Title: Uncharacterized protein (CAPN2), Cavia porcellus

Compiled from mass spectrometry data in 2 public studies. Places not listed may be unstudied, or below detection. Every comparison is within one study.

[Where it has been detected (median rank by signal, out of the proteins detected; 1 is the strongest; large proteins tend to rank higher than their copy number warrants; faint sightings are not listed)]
sclera	no. 220 of 6100 (1 study)
choroid	no. 260 of 6700 (1 study)
cochlea	no. 290 of 1300 (1 study)
retina	no. 710 of 6600 (1 study)